## Plasmodium RESA N-terminal domain-containing protein (PF3D7_0831400) in Plasmodium falciparum

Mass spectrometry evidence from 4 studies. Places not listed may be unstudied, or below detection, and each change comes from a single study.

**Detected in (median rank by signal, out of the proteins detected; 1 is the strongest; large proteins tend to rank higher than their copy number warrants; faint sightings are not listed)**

- asexual blood stage (Plasmodium falciparum with Homo sapiens) [#410 of 5900 (1 study)]
- gametocytes [#420 of 4300 (1 study)]
- cultured cells [#470 of 3800 (2 studies, 210 to 720)]
- cultured cells (Plasmodium falciparum with Homo sapiens) [#430 of 2500 (1 study)]

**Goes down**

- DPL deletion vs wild type, day 6 — Plasmodium falciparum IGP2 gametocytes in cultured human red blood cells — 1.7x (n=4)
- DPL deletion vs wild type, day 12 — Plasmodium falciparum IGP2 gametocytes in cultured human red blood cells — 1.5x (n=4)